== INTS7 – Integrator complex subunit 7, Homo sapiens (entries 1 to 226 of 453) ==

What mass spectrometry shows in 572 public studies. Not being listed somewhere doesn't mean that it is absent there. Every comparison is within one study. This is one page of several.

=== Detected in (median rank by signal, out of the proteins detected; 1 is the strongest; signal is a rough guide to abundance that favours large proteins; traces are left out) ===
* A549-ACE2 cells (Homo sapiens with Severe acute respiratory syndrome-related coronavirus); #750 of 5700 (1 study)
* LM2 cells; #880 of 7400 (1 study)
* D283 Med cells; #1200 of 9600 (1 study)
* cultured breast cell line; #1100 of 6900 (1 study)
* SCC61 cells; #780 of 3300 (1 study)
* iPSC-derived midbrain progenitor cells; #1100 of 6700 (1 study)
* MDA-MB-231-LM2 cells; #1200 of 5600 (1 study)
* EBC-1 cells; #1400 of 7100 (1 study)
* RH36 cells; #1100 of 4300 (1 study)
* A431/CCKBR cells; #1100 of 3500 (1 study)
* cardiac organoids; #1500 of 6600 (1 study)
* keratinocytes; #1200 of 4000 (3 studies, 580 to 1200)
* SQ20B cells; #1100 of 3200 (1 study)
* THP-1 macrophages (Homo sapiens with Vaccinia virus); #1700 of 7200 (1 study)
* OE33 cells; #1500 of 5500 (1 study)
* HSMM-C3 cells; #1300 of 4100 (1 study)
* Expi293F cells; #1200 of 3400 (1 study)
* JSQ-3 cells; #1200 of 3300 (1 study)
* SK-BR-3 cells; #1600 of 5600 (1 study)
* VCaP cells; #1800 of 7100 (1 study)
* Merkel cell carcinoma xenograft tumor (Homo sapiens with Mus musculus); #2300 of 11000 (1 study)
* patient-derived glioblastoma cells; #1400 of 4100 (1 study)
* giant cell tumor of bone cells; #1900 of 7000 (1 study)
* NCI-H1568 cells; #1900 of 7200 (1 study)
* OCI-Ly1 cells; #2100 of 7900 (1 study)
* HT-1080 cells; #2200 of 8200 (3 studies, 240 to 2900)
* A549 cells (Homo sapiens with Influenza A virus); #2100 of 7100 (4 studies, 830 to 3500)
* Ewing sarcoma cells; #2100 of 7300 (1 study)
* RD cells; #2200 of 7700 (2 studies, 1300 to 3000)
* HBLAK cells; #1200 of 2400 (1 study)
* fibroblasts (Homo sapiens with Human betaherpesvirus 5); #2100 of 6900 (1 study)
* osteosarcoma cells; #2100 of 7100 (1 study)
* transplanted colon organoids; #2100 of 6700 (1 study)
* bone marrow mesenchymal stem cells; #2200 of 7100 (1 study)
* iPSC-derived neural cells; #2400 of 8300 (1 study)
* K029A cells; #2200 of 6600 (1 study)
* MDA-MB-468 cells; #2400 of 8200 (2 studies, 1400 to 3400)
* T-REx-293 cells; #2300 of 7100 (2 studies, 2000 to 2500)
* CHME3 cells; #1700 of 3800 (1 study)
* KYSE-270 cells; #2500 of 8300 (1 study)
* TEX cells; #2300 of 6800 (1 study)
* NALM-6 cells; #2600 of 8100 (1 study)
* LNCaP AI cells; #2300 of 6700 (1 study)
* SW1710 cells; #1400 of 2500 (1 study)
* Flp-In T-REx 293 cells; #2600 of 8300 (1 study)
* A549 cells (Homo sapiens with Severe acute respiratory syndrome coronavirus 2); #2200 of 5500 (2 studies, 530 to 3800)
* MAST109 cells; #2700 of 8700 (1 study)
* Ishikawa cells; #2100 of 5400 (2 studies, 290 to 4000)
* osteoblasts; #2500 of 7100 (1 study)
* LS1034 cells; #2600 of 7900 (1 study)
* organotypic epidermis; #2400 of 6700 (1 study)
* skeletal muscle fibers; #1700 of 3200 (1 study)
* Mast97 cells; #2800 of 8700 (1 study)
* SUM159PT cells; #2200 of 5600 (4 studies, 1200 to 3600)
* KCNR cells; #2800 of 8700 (1 study)
* SU.86.86 cells; #2700 of 7900 (1 study)
* subcutaneous adipose tissue; #1400 of 2200 (1 study)
* dermal microvascular endothelial cells; #2400 of 6500 (1 study)
* HFFF-TERT fibroblasts (Homo sapiens with human cytomegalovirus); #2300 of 5800 (1 study)
* PSN1 cells; #2900 of 8900 (1 study)
* ovarian tumor; #2600 of 7300 (3 studies, 2500 to 4300)
* OECM-1 cells; #2500 of 6700 (1 study)
* KBM-7 cells; #2700 of 7500 (1 study)
* SaOS-2 cells; #2600 of 7000 (1 study)
* TIG-3 cells; #2500 of 6700 (1 study)
* C1R cells; #1500 of 2200 (1 study)
* SK-N-BE(2) cells (Homo sapiens with Human alphaherpesvirus 3); #2300 of 5600 (1 study)
* cervical squamous cell carcinoma cells; #2500 of 6300 (1 study)
* VM-Cub-1 cells; #1500 of 2400 (1 study)
* TT cells; #2800 of 8100 (1 study)
* fibroblasts (Homo sapiens with human cytomegalovirus); #2600 of 6600 (1 study)
* BT-20 cells; #2900 of 8100 (1 study)
* Ramos cells; #2600 of 6600 (3 studies, 940 to 3500)
* GSC456 glioblastoma stem cells; #2700 of 7000 (1 study)
* A549 cells (Homo sapiens with Simian adenovirus Y25 with Severe acute respiratory syndrome coronavirus 2); #2600 of 6400 (1 study)
* HL-60 cells; #2400 of 5800 (2 studies, 2100 to 2800)
* Ewing sarcoma xenograft tumors (Homo sapiens with Mus musculus); #2400 of 5600 (1 study)
* NCI-H929 cells; #3000 of 8500 (1 study)
* COR-L24 cells; #3000 of 8500 (1 study)
* N/TERT keratinocytes; #2200 of 4700 (1 study)
* NB1 cells; #3000 of 8300 (2 studies, 2700 to 3300)
* T cells; #2400 of 5100 (1 study)
* stem cell-derived cerebral organoids; #2500 of 5600 (1 study)
* lymphoma cell lines; #3200 of 9100 (1 study)
* lung microvascular endothelial cells; #2300 of 4600 (1 study)
* JJN-3 cells; #3100 of 8400 (1 study)
* BxPC-3 cells; #1900 of 3400 (2 studies)
* ovarian clear cell carcinoma cells; #2600 of 6100 (1 study)
* A673 cells; #2600 of 5900 (2 studies, 2400 to 2700)
* N/TERT-1 keratinocytes; #2800 of 6900 (1 study)
* hematopoietic stem cells; #2000 of 3500 (1 study)
* bone marrow mesenchymal stromal cells; #2600 of 5800 (1 study)
* vertebra bone marrow; #2500 of 5400 (1 study)
* lentoid bodies; #3200 of 8700 (1 study)
* cultured cancer cells; #3200 of 8300 (1 study)
* Panc-1 cells; #2800 of 6200 (6 studies, 960 to 4500)
* C-28/I2 cells; #2200 of 3800 (1 study)
* Huh7 cells (Homo sapiens with MERS coronavirus); #2900 of 6900 (1 study)
* HPNE cells; #2500 of 4900 (1 study)
* HT-29 cells; #3400 of 9100 (3 studies, 3000 to 4000)
* dentate gyrus; #2500 of 4900 (1 study)
* HUVEC-CS cells; #2800 of 5900 (1 study)
* peripheral blood mononuclear cells; #2700 of 5500 (2 studies, 1900 to 3400)
* MIA PaCa-2 cells; #2800 of 6100 (8 studies, middle half 2600 to 3200)
* T24 cells; #3200 of 7700 (2 studies, 3100 to 3300)
* CD8+ CAR-T cells; #2900 of 6400 (1 study)
* HaCaT cells; #3300 of 8400 (3 studies, 3200 to 4600)
* MOLM-13 cells; #3200 of 7600 (2 studies, 3000 to 3400)
* Burkitt lymphoma tumor; #2600 of 4900 (1 study)
* RKO cells; #3100 of 7000 (5 studies, 2700 to 3500)
* HEK293T cells; #2800 of 6000 (32 studies, middle half 2200 to 3400)
* PC-3 cells; #3100 of 6900 (7 studies, 2300 to 5000)
* iPSC-derived neuronal cells; #3200 of 7600 (1 study)
* fibroblasts; #3100 of 7200 (2 studies, 2500 to 3800)
* pelvis bone marrow; #2800 of 5500 (1 study)
* neural stem cells; #3400 of 8400 (2 studies, 3000 to 3800)
* Caco-2 cells; #3100 of 7100 (2 studies, 1900 to 4300)
* lung; #3500 of 8800 (3 studies, 3400 to 3900)
* induced pluripotent stem cells; #3300 of 7800 (13 studies, middle half 2500 to 4000)
* MCF10A cells; #3200 of 7200 (5 studies, 1100 to 4400)
* memory T cells; #2800 of 5500 (1 study)
* BT-474 cells; #2900 of 6100 (3 studies, 1000 to 3200)
* WaGa cells (Homo sapiens with Merkel cell polyomavirus); #2400 of 4200 (1 study)
* tumor pericytes; #2800 of 5600 (1 study)
* neural progenitor cells; #3300 of 7500 (2 studies, 2200 to 4300)
* SNU-387 cells; #3000 of 6300 (2 studies, 2200 to 3800)
* CD34+ hematopoietic stem/progenitor cells; #3200 of 7000 (1 study)
* SK-N-BE(2) cells; #3100 of 6600 (2 studies, 2200 to 3900)
* ML-2 cells; #2900 of 5800 (1 study)
* A549-hACE2 cells (Homo sapiens with Severe acute respiratory syndrome coronavirus 2); #3100 of 6700 (1 study)
* OCI-AML2 cells; #2800 of 5200 (2 studies, 2300 to 3300)
* A2780 cells; #3400 of 7600 (2 studies, 2700 to 4000)
* MCF-7 cells; #3200 of 6900 (15 studies, middle half 2900 to 3600)
* iPSC-derived cardiomyocytes; #3600 of 8500 (2 studies, 3500 to 3700)
* peripheral blood AML blasts; #2900 of 5500 (1 study)
* CD4+ T cells; #3400 of 7700 (2 studies, 2300 to 4500)
* naive T cells; #2800 of 5400 (1 study)
* JeKo-1 cells; #2900 of 5500 (1 study)
* A549 cells; #3300 of 7100 (18 studies, middle half 2400 to 3700)
* HPAF-II cells; #2700 of 4900 (1 study)
* LS180 cells; #4100 of 11000 (1 study)
* liver sinusoidal endothelial cells; #3200 of 6800 (1 study)
* A549-hACE2 cells; #3200 of 6700 (1 study)
* soleus muscle; #3000 of 5800 (1 study)
* HEK293 cells; #3300 of 7000 (34 studies, middle half 2500 to 3800)
* U2OS cells; #3300 of 7000 (10 studies, middle half 3000 to 3700)
* iPSC-derived endothelial cells; #3200 of 6700 (1 study)
* KM12 cells; #3200 of 6700 (1 study)
* hTERT RPE-1 cells; #3500 of 7800 (2 studies, 3400 to 3500)
* MM.1S cells; #3000 of 5600 (6 studies, 860 to 3700)
* MKL-1 cells (Homo sapiens with Merkel cell polyomavirus); #2500 of 3900 (1 study)
* SH-SY5Y cells; #3400 of 7500 (11 studies, middle half 2700 to 4100)
* MM6 cells; #3000 of 5900 (1 study)
* NCI-H660 cells; #3800 of 9500 (1 study)
* SNU-423 cells; #3200 of 6600 (1 study)
* H9 embryonic stem cells; #2700 of 4600 (1 study)
* tonsil; #2800 of 5000 (1 study)
* A375 cells; #3100 of 6200 (9 studies, middle half 2400 to 3600)
* SKM-1 cells; #3100 of 6000 (1 study)
* iPSC-derived cardiac cells; #3300 of 6800 (1 study)
* MV4-11 cells; #3300 of 7000 (4 studies, 3100 to 3900)
* GAMG cells; #3400 of 7400 (1 study)
* HepG2 cells; #3400 of 7200 (15 studies, middle half 2900 to 3500)
* HFFF-TERT fibroblasts (Homo sapiens with Human betaherpesvirus 5); #3300 of 7000 (2 studies)
* MDA-MB-231 cells; #3200 of 6300 (16 studies, middle half 2900 to 3500)
* OVCAR-3 cells; #3700 of 8700 (2 studies, 3600 to 3800)
* SNU-C5 cells (Homo sapiens with Escherichia coli); #3800 of 9100 (1 study)
* OVCAR-8 cells; #3200 of 6300 (2 studies, 3000 to 3300)
* peripheral blood leukemia cells; #3000 of 5600 (3 studies, 2800 to 3100)
* HCT116 cells; #3100 of 6100 (22 studies, middle half 2800 to 3600)
* mammary xenograft tumor (Homo sapiens with Mus musculus); #3600 of 8100 (1 study)
* Huh7 cells (Homo sapiens with Severe acute respiratory syndrome coronavirus 2); #3500 of 7600 (1 study)
* NCI-H292 cells; #3100 of 6000 (1 study)
* RC-K8 cells; #3600 of 7800 (1 study)
* U-937 cells; #3200 of 6100 (4 studies, 2700 to 3300)
* 293T cells (Homo sapiens with Severe acute respiratory syndrome coronavirus 2); #3500 of 7600 (1 study)
* AsPC-1 cells; #3000 of 5300 (2 studies, 2600 to 3400)
* gastric cancer cell lines; #3500 of 7500 (1 study)
* A549-ACE2 cells (Homo sapiens with Severe acute respiratory syndrome coronavirus 2); #3100 of 5700 (3 studies, 800 to 3400)
* MOLT-4 cells; #3100 of 5600 (2 studies, 3000 to 3100)
* 293T cells; #3600 of 7600 (1 study)
* OCI-AML3 cells; #2700 of 4300 (3 studies, 410 to 3300)
* HAP1 cells; #3500 of 7100 (9 studies, middle half 3100 to 3600)
* SEM cells; #3800 of 8100 (1 study)
* SK-MEL-28 cells; #4300 of 11000 (1 study)
* PNT1A cells; #3000 of 5300 (1 study)
* Hep3B2.1-7 cells; #3400 of 6600 (1 study)
* A549-ACE2 cells; #3200 of 5700 (3 studies, 790 to 3200)
* SNU-C5 cells; #3700 of 8000 (1 study)
* iPSC-derived neurons; #3600 of 7500 (4 studies, 1200 to 5000)
* MD55A3 cells; #3700 of 7700 (1 study)
* U1 cells (Homo sapiens with Human immunodeficiency virus 1); #3400 of 6400 (1 study)
* HFF-1 cells; #3600 of 7200 (2 studies, 3300 to 3800)
* A549 cells (Homo sapiens with Influenza B virus); #3100 of 5300 (1 study)
* OV81.2 cells; #3600 of 7200 (1 study)
* 451Lu cells; #2700 of 4000 (1 study)
* EA.hy926 cells; #3800 of 7900 (2 studies, 3400 to 4100)
* HCT-15 cells; #3100 of 5400 (1 study)
* blastocyst; #3200 of 5800 (1 study)
* Jurkat cells; #3400 of 6500 (13 studies, middle half 2600 to 3900)
* HMy2.C1R cells; #3700 of 7700 (1 study)
* A431 cells; #3800 of 8000 (2 studies, 3100 to 4500)
* iPSC-derived cardioids; #2900 of 4600 (1 study)
* OPM-2 cells; #3800 of 8100 (1 study)
* ARPE-19 cells; #3900 of 8300 (1 study)
* SIG-M5 cells; #3300 of 5800 (1 study)
* OCI-AML5 cells; #3300 of 5900 (1 study)
* 22Rv1 cells; #3300 of 6000 (5 studies, 2200 to 4000)
* pancreatic stellate cells; #2800 of 4200 (1 study)
* tumor; #3400 of 6200 (1 study)
* ME-1 cells; #3300 of 5800 (1 study)
* pancreas; #3400 of 6200 (1 study)
* renal proximal tubular epithelial cells (Homo sapiens with BK polyomavirus); #3700 of 7500 (1 study)
* 1321N1 cells; #4500 of 11000 (1 study)
* HCCLM3 cells; #3300 of 5800 (1 study)
* THP-1 cells; #3400 of 6100 (10 studies, middle half 2600 to 3900)
* embryonic stem cells; #3700 of 7200 (5 studies, 1800 to 4200)
* urothelial cells; #3700 of 7500 (1 study)
* PEO1 cells; #3400 of 6300 (1 study)
* mesenchymal stem cells; #3600 of 6900 (2 studies, 3200 to 4000)
* LS174T cells; #3400 of 6000 (1 study)
* cortical organoids; #3000 of 4800 (1 study)
* Caco-2 cells (Homo sapiens with Severe acute respiratory syndrome coronavirus 2); #3400 of 6100 (2 studies, 2500 to 4300)
* liver; #3600 of 7000 (2 studies, 2800 to 4500)
* urothelial cells (Homo sapiens with BK polyomavirus); #3800 of 7500 (1 study)
* SW480 cells; #3800 of 7400 (6 studies, 2800 to 4300)